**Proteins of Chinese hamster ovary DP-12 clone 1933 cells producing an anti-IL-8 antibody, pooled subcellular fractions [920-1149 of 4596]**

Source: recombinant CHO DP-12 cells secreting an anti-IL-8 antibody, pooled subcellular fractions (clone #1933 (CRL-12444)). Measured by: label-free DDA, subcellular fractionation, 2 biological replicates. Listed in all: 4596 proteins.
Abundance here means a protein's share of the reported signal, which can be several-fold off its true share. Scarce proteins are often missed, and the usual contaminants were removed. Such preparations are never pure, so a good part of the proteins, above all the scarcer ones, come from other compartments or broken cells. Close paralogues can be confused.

rank,gene,accession,name,abundance (ppm)
920,I79_009748,G3HGL0,"Single-stranded DNA-binding protein, mitochondrial",130
921,I79_003072,G3GZ21,"Peroxisomal 3,2-trans-enoyl-CoA isomerase",130
922,I79_004279,G3H2A8,Actin-related protein 2/3 complex subunit 3,120
923,I79_023374,G3IHR8,Adenosylhomocysteinase,120
924,I79_006118,G3H6Z4,"Alpha-1,4 glucan phosphorylase",120
925,I79_005109,G3H4A9,Mpv17-like protein 2,120
926,I79_008432,G3HD57,Syntenin-1,120
927,I79_014183,G3HTF8,Proto-oncogene C-crk,120
928,I79_011313,G3HKT3,Heterogeneous nuclear ribonucleoprotein F,120
929,I79_017592,G3I2F0,Kinesin light chain 2,120
930,I79_020170,G3I9D3,Proteasome subunit beta type,120
931,ilk,C0SSX9,Integrin-linked kinase,120
932,I79_009918,G3HH22,MICOS complex subunit,120
933,I79_015367,G3HWI4,"Cytochrome c1, heme protein, mitochondrial",120
934,I79_019342,G3I757,ADP-ribosylation factor-like protein 3,120
935,I79_016530,G3HZM3,V-type proton ATPase subunit d 1,120
936,I79_017919,G3I3B5,Rho-related GTP-binding protein RhoG,120
937,I79_007293,G3HA51,"Procollagen-lysine,2-oxoglutarate 5-dioxygenase 3",120
938,I79_003857,G3H134,MKI67 FHA domain-interacting nucleolar phosphoprotein,120
939,I79_024849,G3ILS7,26S proteasome non-ATPase regulatory subunit 5,120
940,I79_011669,G3HLS5,Mitochondrial import receptor subunit TOM34,120
941,I79_025672,G3INX6,Spliceosome RNA helicase BAT1,120
942,I79_003540,G3H065,N-acetyltransferase NAT13,120
943,I79_014868,G3HV90,55 kDa erythrocyte membrane protein,120
944,I79_020552,G3IAD2,Gag polyprotein,120
945,I79_012073,G3HMV6,"Hydroxymethylglutaryl-CoA lyase, mitochondrial",120
946,I79_013968,G3HSW9,Isocitrate dehydrogenase,120
947,I79_015744,G3HXL6,Annexin,120
948,I79_026038,G3IPV6,26S proteasome non-ATPase regulatory subunit 3,120
949,I79_008637,G3HDQ1,UTP--glucose-1-phosphate uridylyltransferase,120
950,H671_3g8958,G3H7R4,Thioredoxin-dependent peroxide reductase,120
951,H671_1g2786,G3HZG2,Casein kinase II subunit beta,120
952,I79_017418,G3I1Z7,Developmentally-regulated GTP-binding protein 1,120
953,I79_023056,G3IGX9,"Sterol-4-alpha-carboxylate 3-dehydrogenase, decarboxylating",120
954,I79_000667,G3GSP9,Protein disulfide-isomerase A5,120
955,I79_001369,G3GUK6,"NADH dehydrogenase [ubiquinone] 1 alpha subcomplex subunit 9, mitochondrial",120
956,I79_015000,G3HVL1,Cell division control protein 2-like,120
957,I79_005097,G3H497,Inositol-3-phosphate synthase 1,120
958,I79_015421,G3HWS3,Ras-related protein Rab-2B,120
959,I79_024719,G3ILF4,"NADH dehydrogenase [ubiquinone] iron-sulfur protein 6, mitochondrial",120
960,I79_014347,G3HTW7,Signal recognition particle 68 kDa protein,110
961,I79_013509,G3HRK4,Ras-related protein Rab-5B,110
962,H671_3g9988,G3IAI5,DNA helicase,110
963,I79_012278,G3HND9,Putative RNA-binding protein 3,110
964,Nedd8,G3HDD4,Ubiquitin-like protein NEDD8,110
965,I79_003794,G3H0X3,Calpain-3,110
966,I79_019024,G3I6B2,"Methylmalonyl-CoA mutase, mitochondrial",110
967,I79_011354,G3HKX2,Nuclear transport factor 2,110
968,I79_016479,G3HZH5,"H-2 class I histocompatibility antigen, L-D alpha chain",110
969,I79_010525,G3HIQ0,"Threonyl-tRNA synthetase, cytoplasmic",110
970,I79_001831,G3GVT2,Far upstream element-binding protein 1,110
971,H671_4g12038,G3HI59,Short-chain specific acyl-CoA dehydrogenase,110
972,I79_017612,G3I2I1,DNA helicase,110
973,I79_017600,G3I2F8,U4/U6.U5 tri-snRNP-associated protein 1,110
974,I79_002054,G3GWD3,Alpha-mannosidase,110
975,I79_015831,G3HXR8,Phosphatidylinositol-binding clathrin assembly protein,110
976,I79_013157,G3HQQ2,Phostensin,110
977,I79_024482,G3IKS9,Glutaredoxin-3,110
978,H671_1g1127,G3HPQ3,Voltage-dependent calcium channel subunit alpha-2/delta-1,110
979,I79_010092,G3HHH5,Voltage-dependent anion-selective channel protein 3,110
980,I79_007776,G3HBE7,"Acyl-CoA synthetase family member 2, mitochondrial",110
981,I79_023494,G3II33,Heterogeneous nuclear ribonucleoprotein U-like protein 2,110
982,I79_020873,G3IB81,Mitochondrial carnitine/acylcarnitine carrier protein,110
983,I79_014220,G3HTJ3,Endonuclease/exonuclease/phosphatase family domain-containing protein 1,110
984,I79_011124,G3HKA5,Sorting nexin-2,110
985,I79_010324,G3HI57,Malectin,110
986,I79_016476,G3HZH3,Spliceosome RNA helicase BAT1,110
987,I79_011479,G3HL93,Muscleblind-like protein 1,110
988,I79_002304,G3GX17,Polypeptide N-acetylgalactosaminyltransferase,110
989,I79_020378,G3I9W7,Ras-related protein Rab-6A,110
990,I79_019497,G3I7K5,Sorting nexin-12,110
991,Get3,G3HCW3,ATPase Asna1,110
992,I79_012889,G3HQ02,Thymosin beta-10,110
993,I79_019414,G3I7C7,Syntaxin-4,110
994,I79_023361,G3IHQ6,Sulfurtransferase,110
995,I79_001115,G3GTX5,Amyloid-like protein 2,110
996,I79_007859,G3HBM4,Calcium-binding mitochondrial carrier protein Aralar2,110
997,I79_019614,G3I7W5,Myosin-XVIIIa,110
998,I79_010607,G3HIX6,"Tryptophanyl-tRNA synthetase, cytoplasmic",110
999,I79_004066,G3H1L7,Vesicle transport through interaction with t-SNAREs-like 1B,110
1000,I79_016836,G3I0F4,NADH dehydrogenase [ubiquinone] 1 alpha subcomplex subunit 6,110
1001,I79_024197,G3IK05,Lactadherin,110
1002,I79_012993,G3HQ97,Golgi integral membrane protein 4,110
1003,I79_009588,G3HG69,Hepatoma-derived growth factor,110
1004,I79_015032,G3HVP2,Stathmin,110
1005,I79_023113,G3IH34,Apoptosis inhibitor 5,110
1006,I79_002875,G3GYJ5,Cytoskeleton-associated protein 5,110
1007,I79_022891,G3IGH6,Transcription elongation factor SPT6,110
1008,I79_006764,G3H8Q4,Acidic leucine-rich nuclear phosphoprotein 32 family member A,110
1009,I79_023004,G3IGS8,Serrate RNA effector molecule-like,110
1010,I79_020028,G3I8Z5,Sulfiredoxin,110
1011,I79_000735,G3GSW3,Coatomer subunit beta,110
1012,I79_014850,G3HV73,Poly [ADP-ribose] polymerase,110
1013,I79_022536,G3IFL3,Signal recognition particle 72 kDa protein,110
1014,H671_3g8921,G3HXX8,Delta-1-pyrroline-5-carboxylate synthase,110
1015,I79_014645,G3HUN1,Ubiquitin carboxyl-terminal hydrolase,110
1016,H671_1g3186,G3HQH4,Pre-mRNA-splicing factor SPF27,110
1017,I79_014877,G3HV97,Ribose-phosphate pyrophosphokinase 1,100
1018,I79_013187,G3HQT1,Antigen peptide transporter 2,100
1019,I79_009516,G3HFZ8,Synaptosomal-associated protein 29,100
1020,I79_007984,G3HC35,"28S ribosomal protein S29, mitochondrial",100
1021,I79_007181,G3H9V0,Proteasome subunit beta type,100
1022,I79_008512,G3HDG6,Paraspeckle component 1,100
1023,I79_011990,G3HMM2,Peptidyl-prolyl cis-trans isomerase,100
1024,I79_004546,G3H2U4,BolA-like protein 1,100
1025,I79_009107,G3HEW0,Protein dpy-30-like,100
1026,I79_020820,G3IB32,Twinfilin-1,100
1027,I79_000321,G3GS14,Transmembrane protein 43,100
1028,I79_011769,G3HM24,Serine/threonine-protein kinase Nek7,100
1029,I79_004461,G3H2P3,Beta-galactosidase,100
1030,I79_002719,G3GY55,Period circadian protein-like 1,100
1031,I79_010933,G3HJT2,Serine/threonine-protein phosphatase 4 regulatory subunit 3B,100
1032,I79_011261,G3HKN2,Transformer-2 protein-like beta,100
1033,I79_008799,G3HE28,Mitochondrial-processing peptidase subunit beta,100
1034,I79_011736,G3HLZ2,Proteasome activator complex subunit 3,100
1035,I79_002890,G3GYL0,CUG-BP-and ETR-3-like factor 1,100
1036,METAP2,G3HBJ9,Methionine aminopeptidase 2,100
1037,I79_008224,G3HCL3,Tumor necrosis factor ligand superfamily member 9,100
1038,I79_017454,G3I230,"Oligoribonuclease, mitochondrial",100
1039,I79_014171,G3HTE6,Eukaryotic initiation factor 4A-III,100
1040,I79_017670,G3I2N0,Inhibitor of nuclear factor kappa-B kinase-interacting protein,100
1041,I79_008488,G3HDA8,Heterogeneous nuclear ribonucleoprotein F,100
1042,I79_020448,G3IA32,COP9 signalosome complex subunit 4,100
1043,I79_009515,G3HFZ6,Phosphatidylinositol 4-kinase alpha,100
1044,I79_013173,G3HQR7,60S ribosomal protein L18a,100
1045,I79_009764,G3HGM6,N(4)-(Beta-N-acetylglucosaminyl)-L-asparaginase,100
1046,I79_019514,G3I7M1,Ataxin-2-like protein,99
1047,I79_021001,G3IBI0,Ras-related protein Rap-1A,99
1048,POFUT1,P83337,GDP-fucose protein O-fucosyltransferase 1,99
1049,I79_003884,G3H160,Putative ATP-dependent RNA helicase DDX46,99
1050,I79_002467,G3GXH7,Sterile alpha motif domain-containing protein 9-like,99
1051,I79_010043,G3HHE3,"Leucyl-tRNA synthetase, cytoplasmic",99
1052,I79_022430,G3IFA9,Transcription elongation factor B polypeptide 2,99
1053,I79_023583,G3IIB5,Secretory carrier-associated membrane protein,99
1054,I79_019512,G3I7L9,Eukaryotic translation initiation factor 3 subunit C,98
1055,I79_016102,G3HYG9,Mitochondrial import inner membrane translocase subunit Tim13,98
1056,I79_011928,G3HMG7,"39S ribosomal protein L39, mitochondrial",98
1057,I79_024458,G3IKQ5,Pyridoxal kinase,98
1058,I79_020488,G3IA72,Profilin,98
1059,H671_1g2647,G3H4D3,6-phosphogluconolactonase,98
1060,I79_013821,G3HSI8,Guanine nucleotide-binding protein subunit alpha-11,98
1061,I79_020822,G3IB34,Protein RRP5-like,97
1062,I79_021583,G3ID21,Lysosome membrane protein 2,97
1063,I79_010243,G3HHY2,Peroxisomal multifunctional enzyme type 2,97
1064,I79_007550,G3HAU1,Eukaryotic translation initiation factor 3 subunit E,97
1065,I79_009086,G3HET8,Ubiquitin-conjugating enzyme E2 variant 1,97
1066,I79_005678,G3H5T7,Chromobox protein-like 1,97
1067,I79_020129,G3I994,Cytochrome b-c1 complex subunit 7,97
1068,I79_011593,G3HLK3,Granulins,97
1069,I79_019991,G3I8V9,DnaJ-like subfamily A member 1,97
1070,I79_005553,G3H5H2,Gamma-soluble NSF attachment protein,97
1071,I79_024718,G3ILF3,Glutathione S-transferase,97
1072,I79_007403,G3HAF4,Splicing factor 3B subunit 3,96
1073,I79_024675,G3ILB1,Thioredoxin-related transmembrane protein 1,96
1074,I79_019136,G3I6L2,Elongator complex protein 3,96
1075,I79_017988,G3I3I0,AP-2 complex subunit alpha-2,96
1076,I79_002794,G3GYB9,Misshapen-like kinase 1,96
1077,I79_015459,G3HWU6,Ubiquilin-2,95
1078,I79_008191,G3HCI0,Perilipin,95
1079,I79_012787,G3HPS0,KASH domain-containing protein C19orf46-like,95
1080,I79_021569,G3ID08,Putative pre-mRNA-splicing factor ATP-dependent RNA helicase DHX15,95
1081,H671_5g13746,G3HTY6,NADH dehydrogenase [ubiquinone] iron-sulfur protein 2,94
1082,I79_009374,G3HFL2,Endoplasmic reticulum lectin 1,94
1083,I79_018861,G3I5V3,"Short/branched chain specific acyl-CoA dehydrogenase, mitochondrial",94
1084,I79_006289,G3H7F8,Acidic leucine-rich nuclear phosphoprotein 32 family member B,94
1085,I79_008613,G3HDM7,NADH dehydrogenase [ubiquinone] 1 alpha subcomplex subunit 5,94
1086,I79_002708,G3GY52,Phosphoribosylformylglycinamidine synthase,93
1087,QRSL1,G3GXJ1,"Glutamyl-tRNA(Gln) amidotransferase subunit A, mitochondrial",93
1088,I79_023537,G3II69,DNA damage-binding protein 1,93
1089,I79_022184,G3IEN3,"39S ribosomal protein L1, mitochondrial",93
1090,I79_001389,G3GUM5,Condensin complex subunit 1,93
1091,I79_005983,G3H6L8,Centrosomal protein of 170 kDa,93
1092,NAT10,G3GYY4,RNA cytidine acetyltransferase,93
1093,I79_012089,G3HMW2,40S ribosomal protein S4,93
1094,I79_002935,G3GYN0,"Cytochrome b-c1 complex subunit 6, mitochondrial",93
1095,I79_015847,G3HXT3,Protein kinase C and casein kinase substrate in neurons protein 2,92
1096,I79_023266,G3IHH6,Fumarylacetoacetase,92
1097,I79_010924,G3HJS5,Reticulon-4,92
1098,I79_008141,G3HCD3,Phosphoglycerate mutase family member 5,92
1099,I79_020038,G3I905,E3 ubiquitin-protein ligase UBR4,92
1100,I79_023523,G3II57,Leucine carboxyl methyltransferase 1,92
1101,I79_025699,G3IP00,Succinyl-CoA ligase,92
1102,I79_017231,G3I1H4,Golgin subfamily A member 5,91
1103,I79_014840,G3HV63,Pyrroline-5-carboxylate reductase,91
1104,I79_004193,G3H1Z4,DnaJ-like subfamily C member 8,91
1105,I79_008045,G3HC04,Ras-related protein Rab-13,91
1106,I79_011724,G3HLY0,Tubulin gamma chain,91
1107,I79_002344,G3GX32,Cysteine-rich with EGF-like domain protein 1,91
1108,I79_000916,G3GTD7,Trophoblast glycoprotein,91
1109,I79_007540,G3HAT2,NMDA receptor-regulated protein 1,91
1110,I79_009142,G3HEZ1,Eukaryotic peptide chain release factor subunit 1,90
1111,I79_002967,G3GYR1,Putative E3 ubiquitin-protein ligase HECTD3,90
1112,I79_010268,G3HI06,Peptidylprolyl isomerase,90
1113,I79_017655,G3I2L7,"Coiled-coil-helix-coiled-coil-helix domain-containing protein 2, mitochondrial",90
1114,I79_012015,G3HMP4,60S ribosomal protein L7a,90
1115,I79_021860,G3IDS7,Monocarboxylate transporter 1,90
1116,I79_002792,G3GYB7,Proteasome subunit beta type-6,90
1117,I79_004552,G3H2U9,Vacuolar protein sorting-associated protein 45,90
1118,I79_003749,G3H0T1,Eukaryotic translation initiation factor 3 subunit J,90
1119,I79_010561,G3HIT4,"Methylcrotonoyl-CoA carboxylase beta chain, mitochondrial",90
1120,I79_020626,G3IAK3,RING finger protein 214,90
1121,I79_009453,G3HFT8,Clathrin interactor 1,90
1122,I79_017834,G3I334,"Hydroxyacyl-coenzyme A dehydrogenase, mitochondrial",90
1123,I79_015729,G3HXK5,Small nuclear ribonucleoprotein G,89
1124,I79_008689,G3HDS3,Histone H2A,89
1125,I79_024971,G3IM40,26S proteasome non-ATPase regulatory subunit 1,89
1126,I79_000036,G3GR93,Nucleolar GTP-binding protein 1,89
1127,I79_003201,G3GZD8,Dedicator of cytokinesis protein 7,89
1128,I79_008143,G3HCD5,Golgin subfamily A member 3,89
1129,I79_010565,G3HIT8,"28S ribosomal protein S27, mitochondrial",89
1130,I79_009232,G3HF76,DAZ-associated protein 1,88
1131,I79_010811,G3HJG6,Decorin,88
1132,I79_024232,G3IK39,RNA 3-terminal phosphate cyclase,87
1133,I79_011689,G3HLU5,Eukaryotic translation initiation factor 1,87
1134,I79_009813,G3HGS2,"Propionyl-CoA carboxylase alpha chain, mitochondrial",87
1135,I79_014194,G3HTG9,Glyoxalase domain-containing protein 4,87
1136,I79_002775,G3GYA2,"Very long-chain specific acyl-CoA dehydrogenase, mitochondrial",87
1137,I79_008082,G3HC77,Cell division cycle 5-related protein,87
1138,I79_006660,G3H8G0,Glutathione peroxidase,86
1139,I79_006911,G3H949,Alpha-taxilin,86
1140,I79_014871,G3HV92,H/ACA ribonucleoprotein complex subunit 4,86
1141,I79_003352,G3GZQ8,UBX domain-containing protein 4,86
1142,I79_007249,G3HA11,Transducin beta-like protein 2,86
1143,I79_017035,G3I0Z2,Alpha-soluble NSF attachment protein,86
1144,I79_015863,G3HXU8,Fibroblast growth factor,85
1145,I79_001267,G3GUB3,Calcium-binding mitochondrial carrier protein Aralar1,85
1146,I79_006726,G3H8M2,Protein quaking,85
1147,I79_006290,G3H7F9,Sialic acid synthase,85
1148,I79_022242,G3IET7,UDP-glucuronosyltransferase,85
1149,H671_2g6762,G3IAX4,Glutathione peroxidase,85